## ARPC2 Arp2/3 complex 34 kDa subunit in Sus scrofa [F1SS01]

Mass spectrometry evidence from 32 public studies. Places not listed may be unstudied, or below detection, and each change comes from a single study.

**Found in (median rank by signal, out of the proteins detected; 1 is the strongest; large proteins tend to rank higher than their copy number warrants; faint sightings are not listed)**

* peripheral blood mononuclear cells | #76 of 2800 (1 study)
* endometrium | #230 of 5100 (1 study)
* airway leukocytes | #160 of 2400 (1 study)
* lung lower lobe | #210 of 3200 (1 study)
* pituitary gland | #340 of 6400 (1 study)
* lung upper lobe | #230 of 2900 (1 study)
* cecum | #260 of 3500 (1 study)
* lung | #310 of 4200 (2 studies, 280 to 330)
* pancreatic ductal organoids | #430 of 8300 (1 study)
* anterior pituitary cells | #390 of 6400 (1 study)
* lung | #300 of 2800 (2 studies, 190 to 410)
* caudate nucleus | #420 of 5100 (1 study)
* small intestine submucosa | #220 of 1300 (1 study)
* glomerulus | #240 of 1400 (1 study)
* cerebral cortex | #440 of 4600 (1 study)
* distal colon | #430 of 3200 (1 study)
* kidney | #460 of 3300 (1 study)
* artery | #370 of 2100 (1 study)
* proximal colon | #490 of 3500 (1 study)
* jejunum | #310 of 1300 (1 study)
* jejunum | #510 of 3500 (1 study)
* jejunum (Sus scrofa domesticus with Porcine epidemic diarrhea virus) | #340 of 1300 (1 study)
* duodenum | #640 of 3500 (1 study)
* stomach fundus | #590 of 2400 (1 study)
* pancreas | #980 of 6500 (2 studies, 960 to 1000)
* stomach pylorus | #680 of 3000 (1 study)
* left ventricle | #950 of 5000 (1 study)
* left atrium | #980 of 5200 (1 study)
* right atrium | #980 of 5200 (1 study)
* right ventricle | #1000 of 5000 (1 study)
* longissimus dorsi muscle | #1100 of 5100 (1 study)
* liver | #960 of 3700 (2 studies, 960 to 970)
* ileum | #930 of 3300 (1 study)
* vocal fold | #650 of 1600 (1 study)
* blood plasma | #590 of 1000 (1 study)
* granulosa cells | #1100 of 3700 (2 studies, 860 to 1400)
* breast | #910 of 2200 (1 study)
* heart left ventricle | #1200 of 3500 (1 study)
* oocytes | #1000 of 1700 (1 study)
* skeletal muscle | #1500 of 3000 (1 study)
* heart | #1300 of 2400 (1 study)

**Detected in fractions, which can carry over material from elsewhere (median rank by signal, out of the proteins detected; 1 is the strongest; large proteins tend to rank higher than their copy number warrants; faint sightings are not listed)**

* kidney, cytosol | #290 of 1600 (1 study)
* artery, decellularized extracellular matrix | #550 of 2400 (1 study)
* gastric parietal cells, tubulovesicles | #650 of 2400 (1 study)
* gastric parietal cells, stimulation-associated vesicles | #720 of 2400 (1 study)

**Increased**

* Duchenne muscular dystrophy model (DMD exon 52 deletion) vs wild type, in skeletal muscle (tibialis cranialis) of 3.5-month-old pigs: 1.8x (n=3)